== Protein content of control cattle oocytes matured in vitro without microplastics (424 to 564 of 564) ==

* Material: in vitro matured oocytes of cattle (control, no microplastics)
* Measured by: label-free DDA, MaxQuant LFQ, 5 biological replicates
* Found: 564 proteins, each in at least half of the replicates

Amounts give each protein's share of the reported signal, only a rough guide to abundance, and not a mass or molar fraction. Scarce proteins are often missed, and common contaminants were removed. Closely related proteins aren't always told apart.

rank,gene,protein_name,amount (ppm),found_in
424,RPL19,Large ribosomal subunit protein eL19,70,5/5
425,PCBD1,Pterin-4-alpha-carbinolamine dehydratase,69,3/5
426,TPM4,Tropomyosin 4,69,3/5
427,KRT8,"Keratin, type II cytoskeletal 8",69,4/5
428,ATP6V1G1,V-type proton ATPase subunit G 1,68,5/5
429,SLC25A6,ADP/ATP translocase 3,68,5/5
430,MARCKS,Myristoylated alanine-rich C-kinase substrate,68,3/5
431,SEC13,Protein SEC13 homolog,67,4/5
432,PKM,Pyruvate kinase,67,4/5
433,APOH,Beta-2-glycoprotein 1,67,4/5
434,ACAA2,"3-ketoacyl-CoA thiolase, mitochondrial",67,3/5
435,TAGLN2,Transgelin-2,67,5/5
436,PSMD2,26S proteasome non-ATPase regulatory subunit 2,65,4/5
437,LMAN1,LMAN1 protein,65,4/5
438,CLTA,Clathrin light chain A,64,3/5
439,RBP1,Retinol-binding protein 1,64,3/5
440,HNRNPF,Heterogeneous nuclear ribonucleoprotein F,63,4/5
441,BCLAF1,BCL2 associated transcription factor 1,63,3/5
442,RPS20,Small ribosomal subunit protein uS10,63,4/5
443,PABPC1,Polyadenylate-binding protein 1,62,3/5
444,GNB1,Guanine nucleotide-binding protein G(I)/G(S)/G(T) subunit beta-1,62,4/5
445,RAB7A,Ras-related protein Rab-7a,62,4/5
446,MYO6,Unconventional myosin-VI,61,5/5
447,SDHA,"Succinate dehydrogenase [ubiquinone] flavoprotein subunit, mitochondrial",61,4/5
448,GDI1,Rab GDP dissociation inhibitor alpha,61,5/5
449,G3N0Q3,CULLIN_2 domain-containing protein,59,5/5
450,COX5B,"Cytochrome c oxidase subunit 5B, mitochondrial",59,3/5
451,NAP1L4,Nucleosome assembly protein 1-like 4,59,3/5
452,DBI,Acyl-CoA-binding protein,57,3/5
453,AIFM1,Apoptosis inducing factor mitochondria associated 1,57,5/5
454,ACADVL,"Very long-chain specific acyl-CoA dehydrogenase, mitochondrial",56,3/5
455,CAP1,Adenylyl cyclase-associated protein 1,56,4/5
456,ILF3,Interleukin enhancer binding factor 3,56,4/5
457,RPL26,Large ribosomal subunit protein uL24,55,3/5
458,RPL18,Large ribosomal subunit protein eL18,54,5/5
459,TOMM34,Translocase of outer mitochondrial membrane 34,54,4/5
460,CYB5R3,NADH-cytochrome b5 reductase 3,54,3/5
461,NUDC,Nuclear migration protein nudC,54,4/5
462,TRAP1,"Heat shock protein 75 kDa, mitochondrial",53,3/5
463,CORO6,Coronin,53,4/5
464,NPEPPS,Aminopeptidase,53,4/5
465,HNRNPD,Heterogeneous nuclear ribonucleoprotein D,52,3/5
466,ANXA2,Annexin A2,52,4/5
467,DDX5,DEAD box protein 5,52,3/5
468,GTSF1,Gametocyte-specific factor 1,51,4/5
469,CSRP2,Cysteine and glycine-rich protein 2,51,4/5
470,TOMM70,Translocase of outer mitochondrial membrane 70,51,5/5
471,EIF4G1,Eukaryotic translation initiation factor 4 gamma 1,51,4/5
472,FUBP1,Far upstream element binding protein 1,51,3/5
473,ATP5F1C,"ATP synthase F(1) complex subunit gamma, mitochondrial",50,4/5
474,RAB6B,Ras-related protein Rab-6B,50,5/5
475,CHGA,Chromogranin-A,50,3/5
476,LTBP1,Latent transforming growth factor beta binding protein 1,50,5/5
477,ALDH7A1,Alpha-aminoadipic semialdehyde dehydrogenase,49,3/5
478,PDHB,"Pyruvate dehydrogenase E1 component subunit beta, mitochondrial",49,3/5
479,TUBA1C,Tubulin alpha-1C chain,49,3/5
480,PGM3,Phosphoacetylglucosamine mutase,49,4/5
481,RPL24,Large ribosomal subunit protein eL24,49,3/5
482,RPS18,Small ribosomal subunit protein uS13,48,4/5
483,ATP2A2,Calcium-transporting ATPase,48,4/5
484,PSPH,Phosphoserine phosphatase,48,5/5
485,SEPTIN11,Septin-11,47,4/5
486,DYNLRB1,Dynein light chain roadblock-type 1,47,3/5
487,ACSL4,Acyl-CoA synthetase long chain family member 4,46,3/5
488,ASNS,Asparagine synthetase [glutamine-hydrolyzing],46,5/5
489,SLC25A10,Uncharacterized protein,46,4/5
490,RPS10,Small ribosomal subunit protein eS10,46,3/5
491,RUVBL1,RuvB-like helicase,46,4/5
492,PLOD2,Procollagen-lysine 5-dioxygenase,45,3/5
493,PARP1,Poly [ADP-ribose] polymerase 1,45,3/5
494,DYNC1LI1,Dynein light intermediate chain,45,3/5
495,RPN2,Dolichyl-diphosphooligosaccharide--protein glycosyltransferase subunit 2,44,3/5
496,RPL11,Large ribosomal subunit protein uL5,44,3/5
497,KCTD12,Potassium channel tetramerization domain containing 12,43,5/5
498,TBCD,Tubulin-specific chaperone D,43,4/5
499,COX6C,Cytochrome c oxidase subunit 6C,43,4/5
500,TGM2,Protein-glutamine gamma-glutamyltransferase 2,42,4/5
501,AFG3L2,Mitochondrial inner membrane m-AAA protease component AFG3L2,41,4/5
502,MTDH,Metadherin,41,3/5
503,MLEC,MLEC protein,40,3/5
504,EPRS1,Glutamyl-prolyl-tRNA synthetase 1,40,3/5
505,RPS5,Small ribosomal subunit protein uS7,40,3/5
506,NCL,Nucleolin,40,3/5
507,PC,"Pyruvate carboxylase, mitochondrial",40,5/5
508,GARS1,Diadenosine tetraphosphate synthetase,39,3/5
509,NUCB1,Nucleobindin-1,39,3/5
510,HSPA4L,Heat shock protein family A (Hsp70) member 4 like,39,3/5
511,KPNA7,Importin subunit alpha-8,39,3/5
512,RPS13,Small ribosomal subunit protein uS15,38,3/5
513,ARF4,ADP-ribosylation factor 4,38,3/5
514,LRPAP1,LDL receptor related protein associated protein 1,38,4/5
515,CHMP4B,CHMP4B protein,38,4/5
516,EIF4A3,Eukaryotic initiation factor 4A-III,37,4/5
517,TRIM28,Tripartite motif containing 28,37,3/5
518,CS,"Citrate synthase, mitochondrial",37,4/5
519,ACLY,ATP-citrate synthase,37,3/5
520,NDUFV3,Complex I-9kD,36,3/5
521,ELOC,Elongin-C,35,3/5
522,NOLC1,Nucleolar and coiled-body phosphoprotein 1,35,3/5
523,PSMC3,Proteasome 26S ATPase subunit 3,35,3/5
524,KHSRP,KH-type splicing regulatory protein,34,3/5
525,RPL10/RPL10L,Large ribosomal subunit protein uL16,34,3/5
526,HMGB2,High mobility group protein B2,34,3/5
527,RPL27,Large ribosomal subunit protein eL27,34,3/5
528,POR,NADPH--cytochrome P450 reductase,34,4/5
529,NUCKS1,Nuclear ubiquitous casein and cyclin-dependent kinase substrate 1,33,3/5
530,COLGALT1,Procollagen galactosyltransferase 1,33,3/5
531,PLOD1,Procollagen-lysine 5-dioxygenase,33,3/5
532,VCL,Metavinculin,32,3/5
533,RHOA/RHOC,Transforming protein RhoA,32,3/5
534,ALDH18A1,Delta-1-pyrroline-5-carboxylate synthase,32,3/5
535,ACAA1,Acetyl-CoA acyltransferase 1,32,3/5
536,PDLIM1,PDZ and LIM domain protein 1,31,3/5
537,RPL14,60S ribosomal protein L14,30,4/5
538,GRPEL1,"GrpE protein homolog 1, mitochondrial",30,3/5
539,HNRNPH3,Heteroous nuclear ribonucleoprotein H3,30,3/5
540,HINT2,Adenosine 5'-monophosphoramidase HINT2,29,3/5
541,CUL3,Cullin 3,29,3/5
542,PCNP,PEST proteolytic signal-containing nuclear protein,28,3/5
543,HIBCH,"3-hydroxyisobutyryl-CoA hydrolase, mitochondrial",28,4/5
544,ALDH2,"Aldehyde dehydrogenase, mitochondrial",26,3/5
545,RPL13A,Large ribosomal subunit protein uL13,26,3/5
546,LONP1,"Lon protease homolog, mitochondrial",26,3/5
547,SUN2,Sad1 and UNC84 domain containing 2,25,3/5
548,UBFD1,UBFD1 protein,23,3/5
549,CTNNB1,Catenin beta-1,22,3/5
550,LMNA,Lamin A/C,22,3/5
551,CCAR2,Cell cycle and apoptosis regulator 2,21,3/5
552,ARF3/ARF1,ADP-ribosylation factor 3,21,3/5
553,SLC25A15,Solute carrier family 25 (Mitochondrial carrier,20,3/5
554,NES,Nestin,20,3/5
555,HTRA1,Serine protease HTRA1,20,3/5
556,NDUFS3,"NADH dehydrogenase [ubiquinone] iron-sulfur protein 3, mitochondrial",19,3/5
557,FMR1,Synaptic functional regulator FMR1,19,3/5
558,POSTN,Periostin variant 4,18,4/5
559,TIMM13,Mitochondrial import inner membrane translocase subunit,18,3/5
560,SPCS2,Signal peptidase complex subunit 2,18,3/5
561,TUBG2/TUBG1,Tubulin gamma-2 chain,17,3/5
562,G3BP2,G3BP stress granule assembly factor 2,16,3/5
563,ECI2,Enoyl-CoA delta isomerase 2,15,3/5
564,CHP1,Calcineurin B homologous protein 1,11,3/5